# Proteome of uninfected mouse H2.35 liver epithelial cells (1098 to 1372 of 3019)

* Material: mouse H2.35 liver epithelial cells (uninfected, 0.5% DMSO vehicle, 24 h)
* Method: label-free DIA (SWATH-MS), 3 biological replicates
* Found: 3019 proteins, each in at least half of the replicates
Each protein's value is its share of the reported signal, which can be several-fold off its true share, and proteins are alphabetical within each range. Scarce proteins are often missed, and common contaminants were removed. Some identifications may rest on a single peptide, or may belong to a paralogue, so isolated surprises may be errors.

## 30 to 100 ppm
gene name	name
2200002D01Rik	RIKEN cDNA 2200002D01 gene
Aar2	Protein AAR2 homolog
Abcb7	Iron-sulfur clusters transporter ABCB7, mitochondrial
Abcd3	ATP-binding cassette sub-family D member 3
Actl6a	Actin-like protein 6A
Actr1b	Beta-centractin
Ado	2-aminoethanethiol dioxygenase
Adprh	ADP-ribosylhydrolase ARH1
Afg3l2	Mitochondrial inner membrane m-AAA protease component AFG3L2
Agk	Acylglycerol kinase, mitochondrial
Ak1	Adenylate kinase isoenzyme 1
Akap8	A-kinase anchor protein 8
Aldh3b1	Aldehyde dehydrogenase family 3 member B1
Aldh4a1	Delta-1-pyrroline-5-carboxylate dehydrogenase, mitochondrial
Aldh6a1	Methylmalonate-semialdehyde/malonate-semialdehyde dehydrogenase [acylating], mitochondrial
Anxa11	Annexin A11
Ap1m1	AP-1 complex subunit mu-1
Ap3d1	AP-3 complex subunit delta-1
Apoo	MICOS complex subunit Mic26
Atad2	ATPase family AAA domain-containing protein 2
Atg3	Ubiquitin-like-conjugating enzyme ATG3
Atp5mk	ATP synthase F(0) complex subunit k, mitochondrial
Atp5pd	ATP synthase peripheral stalk subunit d, mitochondrial
Atp6v1d	V-type proton ATPase subunit D
Bcar1	Breast cancer anti-estrogen resistance protein 1
Bms1	BMS1 homolog, ribosome assembly protein (Yeast)
Brox	BRO1 domain-containing protein BROX
Cab39	Calcium-binding protein 39
Cactin	Splicing factor Cactin
Calu	Calumenin
Casp3	Caspase-3
Casp7	Caspase-7
Cavin3	Caveolae-associated protein 3
Cbfb	Core-binding factor subunit beta
Cbr4	3-oxoacyl-[acyl-carrier-protein] reductase
Ccdc91	Coiled-coil domain-containing protein 91
Cd2bp2	CD2 antigen cytoplasmic tail-binding protein 2
Cdc40	Pre-mRNA-processing factor 17
Cdk6	Cyclin-dependent kinase 6
Cdk9	Cyclin-dependent kinase 9
Cep55	Centrosomal protein of 55 kDa
Cert1	Ceramide transfer protein
Cfap36	Cilia- and flagella-associated protein 36
Cggbp1	CGG triplet repeat-binding protein 1
Chaf1b	Chromatin assembly factor 1 subunit B
Cnn2	Calponin-2
Cnn3	Calponin-3
Cnot9	CCR4-NOT transcription complex subunit 9
Coasy	Bifunctional coenzyme A synthase
Colgalt1	Procollagen galactosyltransferase 1
Comt	Catechol O-methyltransferase
Copz1	Coatomer subunit zeta-1
Cox15	Heme A synthase COX15
Cpt2	Carnitine O-palmitoyltransferase 2, mitochondrial
Crnkl1	Crooked neck-like protein 1
Cstf3	Cleavage stimulation factor subunit 3
Ctr9	RNA polymerase-associated protein CTR9 homolog
Cwc15	Spliceosome-associated protein CWC15 homolog
Cyb5r3	NADH-cytochrome b5 reductase 3
Cyp20a1	Cytochrome P450 20A1
Dad1	Dolichyl-diphosphooligosaccharide--protein glycosyltransferase subunit DAD1
Dag1	Dystroglycan 1
Dck	Deoxycytidine kinase
Ddah1	N(G),N(G)-dimethylarginine dimethylaminohydrolase 1
Ddx19a	ATP-dependent RNA helicase DDX19A
Ddx46	Probable ATP-dependent RNA helicase DDX46
Ddx52	Probable ATP-dependent RNA helicase DDX52
Dhx36	ATP-dependent DNA/RNA helicase DHX36
Dnajc10	DnaJ homolog subfamily C member 10
Dnajc3	DnaJ homolog subfamily C member 3
Ece1	Endothelin-converting enzyme 1
Eef1e1	Eukaryotic translation elongation factor 1 epsilon-1
Eif1ax	Eukaryotic translation initiation factor 1A, X-chromosomal
Eif2b2	Translation initiation factor eIF2B subunit beta
Eif2b5	Translation initiation factor eIF2B subunit epsilon
Eif3m	Eukaryotic translation initiation factor 3 subunit M
Elp1	Elongator complex protein 1
Epha2	Ephrin type-A receptor 2
Erlin1	Erlin-1
Ero1a	ERO1-like protein alpha
Exosc6	Exosome complex component MTR3
Faf1	FAS-associated factor 1
Faf2	FAS-associated factor 2
Fam114a2	Protein FAM114A2
Fam136a	Protein FAM136A
Fam91a1	Protein FAM91A1
Fermt2	Fermitin family homolog 2
Fnta	Protein farnesyltransferase/geranylgeranyltransferase type-1 subunit alpha
Frg1	Protein FRG1
Fundc2	FUN14 domain-containing protein 2
Fxn	Frataxin, mitochondrial
Gadd45gip1	Large ribosomal subunit protein mL64
Gba1	Lysosomal acid glucosylceramidase
Gbf1	Golgi-specific brefeldin A-resistance guanine nucleotide exchange factor 1
Gcsh	Glycine cleavage system H protein, mitochondrial
Gga1	ADP-ribosylation factor-binding protein GGA1
Gipc1	PDZ domain-containing protein GIPC1
Gmds	GDP-mannose 4,6 dehydratase
Golm1	Golgi membrane protein 1
Gtf2b	Transcription initiation factor IIB
Gusb	Beta-glucuronidase
H2ax	Histone H2AX
Heatr1	HEAT repeat-containing protein 1
Heatr3	HEAT repeat-containing protein 3
Hexa	Beta-hexosaminidase subunit alpha
Hgh1	Protein HGH1 homolog
Hip1r	Huntingtin-interacting protein 1-related protein
Hnrnpd	Heterogeneous nuclear ribonucleoprotein D0
Hspa13	Heat shock 70 kDa protein 13
Hspa2	Heat shock-related 70 kDa protein 2
Igbp1	Immunoglobulin-binding protein 1
Ilkap	Integrin-linked kinase-associated serine/threonine phosphatase 2C
Irf2bp2	Interferon regulatory factor 2-binding protein 2
Jup	Junction plakoglobin
Kank2	KN motif and ankyrin repeat domain-containing protein 2
Kif11	Kinesin-like protein KIF11
Ltn1	E3 ubiquitin-protein ligase listerin
Luc7l3	Luc7-like protein 3
Luzp1	Leucine zipper protein 1
Lyrm4	LYR motif-containing protein 4
Mad1l1	Mitotic spindle assembly checkpoint protein MAD1
Mcat	Malonyl-CoA-acyl carrier protein transacylase, mitochondrial
Mcrip1	Mapk-regulated corepressor-interacting protein 1
Mecr	Enoyl-[acyl-carrier-protein] reductase, mitochondrial
Mepce	7SK snRNA methylphosphate capping enzyme
Mlkl	Mixed lineage kinase domain-like protein
Mpp2	MAGUK p55 subfamily member 2
Mrpl11	Large ribosomal subunit protein uL11m
Mrpl14	Large ribosomal subunit protein uL14m
Mrpl15	Large ribosomal subunit protein uL15m
Mrpl18	Large ribosomal subunit protein uL18m
Mrpl19	Large ribosomal subunit protein bL19m
Mrpl24	Large ribosomal subunit protein uL24m
Mrpl27	Large ribosomal subunit protein bL27m
Mrpl37	Large ribosomal subunit protein mL37
Mrpl38	Large ribosomal subunit protein mL38
Mrpl44	Large ribosomal subunit protein mL44
Mrpl45	Large ribosomal subunit protein mL45
Mrpl47	Large ribosomal subunit protein uL29m
Mrps15	Small ribosomal subunit protein uS15m
Mrps16	Small ribosomal subunit protein bS16m
Mrps26	Small ribosomal subunit protein mS26
Mrrf	Ribosome-recycling factor, mitochondrial
Mtatp8	ATP synthase F(0) complex subunit 8
Mtpn	Myotrophin
Mtx2	Metaxin-2
Myg1	MYG1 exonuclease
Myo1d	Unconventional myosin-Id
Naga	Alpha-N-acetylgalactosaminidase
Ndufa5	NADH dehydrogenase [ubiquinone] 1 alpha subcomplex subunit 5
Ndufb1	NADH dehydrogenase [ubiquinone] 1 beta subcomplex subunit 1
Ndufb8	NADH dehydrogenase [ubiquinone] 1 beta subcomplex subunit 8, mitochondrial
Ndufc2	NADH dehydrogenase [ubiquinone] 1 subunit C2
Ndufs6	NADH dehydrogenase [ubiquinone] iron-sulfur protein 6, mitochondrial
Ndufs8	NADH dehydrogenase [ubiquinone] iron-sulfur protein 8, mitochondrial
Nfkb1	Nuclear factor NF-kappa-B p105 subunit
Nhlrc2	NHL repeat-containing protein 2
Nipbl	Nipped-B-like protein
Nop10	H/ACA ribonucleoprotein complex subunit 3
Nup160	Nuclear pore complex protein Nup160
Nvl	Nuclear valosin-containing protein-like
Nxf1	Nuclear RNA export factor 1
Ogdh	2-oxoglutarate dehydrogenase complex component E1
Osbp	Oxysterol-binding protein 1
Oxr1	Oxidation resistance protein 1
Oxsr1	Serine/threonine-protein kinase OSR1
P4ha1	Prolyl 4-hydroxylase subunit alpha-1
Paf1	RNA polymerase II-associated factor 1 homolog
Pak4	Serine/threonine-protein kinase PAK 4
Pdcl3	Phosducin-like protein 3
Pdhx	Pyruvate dehydrogenase protein X component, mitochondrial
Pdlim5	PDZ and LIM domain protein 5
Pef1	Peflin
Pelp1	Proline-, glutamic acid- and leucine-rich protein 1
Pex14	Peroxisomal membrane protein PEX14
Picalm	Phosphatidylinositol-binding clathrin assembly protein
Pih1d1	PIH1 domain-containing protein 1
Pip4k2c	Phosphatidylinositol 5-phosphate 4-kinase type-2 gamma
Pkn1	Serine/threonine-protein kinase N1
Pkp2	Plakophilin-2
Plbd2	Putative phospholipase B-like 2
Pld3	5'-3' exonuclease PLD3
Plod3	Multifunctional procollagen lysine hydroxylase and glycosyltransferase LH3
Pmpca	Mitochondrial-processing peptidase subunit alpha
Pnpt1	Polyribonucleotide nucleotidyltransferase 1, mitochondrial
Pon3	Serum paraoxonase/lactonase 3
Ppfibp1	Liprin-beta-1
Ppie	Peptidyl-prolyl cis-trans isomerase E
Ppp1r18	Phostensin
Ppp2ca	Serine/threonine-protein phosphatase 2A catalytic subunit alpha isoform
Prdx6	Peroxiredoxin-6
Prpf38a	Pre-mRNA-splicing factor 38A
Prrc1	Protein PRRC1
Prune1	Exopolyphosphatase PRUNE1
Ptpn1	Tyrosine-protein phosphatase non-receptor type 1
Ptpn6	Tyrosine-protein phosphatase non-receptor type 6
Qki	KH domain-containing RNA-binding protein QKI
Rab8b	Ras-related protein Rab-8B
Rabgap1	Rab GTPase-activating protein 1
Rabif	Guanine nucleotide exchange factor MSS4
Racgap1	Rac GTPase-activating protein 1
Raver1	Ribonucleoprotein PTB-binding 1
Rbm15	RNA-binding protein 15
Rbm22	Pre-mRNA-splicing factor RBM22
Rbm25	RNA-binding protein 25
Rbm39	RNA-binding protein 39
Rhog	Rho-related GTP-binding protein RhoG
RO60	RNA-binding protein Ro60
Rsf1	Remodeling and spacing factor 1
Rtf1	RNA polymerase-associated protein RTF1 homolog
Samhd1	Deoxynucleoside triphosphate triphosphohydrolase SAMHD1
Sar1a	GTP-binding protein SAR1a
Sar1b	Small COPII coat GTPase SAR1B
Sardh	Sarcosine dehydrogenase, mitochondrial
Scrn2	Secernin-2
Sdf2l1	Stromal cell-derived factor 2-like protein 1
Sec24d	Sec24-related gene family, member D (S. cerevisiae)
Sf3b4	Splicing factor 3B subunit 4
Sgpl1	Sphingosine-1-phosphate lyase 1
Sh3bgrl3	SH3 domain-binding glutamic acid-rich-like protein 3
Slc12a7	Solute carrier family 12 member 7
Slc38a2	Sodium-coupled neutral amino acid symporter 2
Smarcb1	SWI/SNF-related matrix-associated actin-dependent regulator of chromatin subfamily B member 1
Snap29	Synaptosomal-associated protein 29
Snrnp70	U1 small nuclear ribonucleoprotein 70 kDa
Snrpc	U1 small nuclear ribonucleoprotein C
Snx27	Sorting nexin-27
Snx9	Sorting nexin-9
Spag7	Sperm-associated antigen 7
Spats2	Spermatogenesis-associated serine-rich protein 2
Spcs3	Signal peptidase complex subunit 3
Sptlc1	Serine palmitoyltransferase 1
Stat6	Signal transducer and transcription activator 6
Stoml2	Stomatin-like protein 2, mitochondrial
Stxbp1	Syntaxin-binding protein 1
Stxbp3	Syntaxin-binding protein 3
Supt6h	Transcription elongation factor SPT6
Syap1	Synapse-associated protein 1
Sympk	Symplekin
Tax1bp3	Tax1-binding protein 3
Thoc1	THO complex subunit 1
Thoc2	THO complex subunit 2
Thumpd1	THUMP domain-containing protein 1
Tmed10	Transmembrane emp24 domain-containing protein 10
Tmem263	Transmembrane protein 263
Tmlhe	Trimethyllysine dioxygenase, mitochondrial
Tnpo3	Transportin-3
Top2b	DNA topoisomerase 2-beta
Tor1aip2	Torsin-1A-interacting protein 2
Tpx2	Targeting protein for Xklp2
Trim47	E3 ubiquitin-protein ligase TRIM47
Trip13	Pachytene checkpoint protein 2 homolog
Ube2m	NEDD8-conjugating enzyme Ubc12
Ube2o	(E3-independent) E2 ubiquitin-conjugating enzyme UBE2O
Ube3a	Ubiquitin-protein ligase E3A
Ublcp1	Ubiquitin-like domain-containing CTD phosphatase 1
Ubqln4	Ubiquilin-4
Ugt1a7	UDP-glucuronosyltransferase 1A7
Usp15	Ubiquitin carboxyl-terminal hydrolase 15
Utp18	U3 small nucleolar RNA-associated protein 18 homolog
Utp4	U3 small nucleolar RNA-associated protein 4 homolog
Utrn	Utrophin
Vamp7	Vesicle-associated membrane protein 7
Vps51	Vacuolar protein sorting-associated protein 51 homolog
Vwa5a	von Willebrand factor A domain-containing protein 5A
Washc1	WASH complex subunit 1
Washc5	WASH complex subunit 5
Wdr18	WD repeat-containing protein 18
Wrnip1	ATPase WRNIP1
Xpnpep3	Xaa-Pro aminopeptidase 3
Yipf4	Protein YIPF4
Ywhab	14-3-3 protein beta/alpha
Zc3h11a	Zinc finger CCCH domain-containing protein 11A
Znf622	Cytoplasmic 60S subunit biogenesis factor ZNF622
Zwint	Outer kinetochore KNL1 complex subunit ZWINT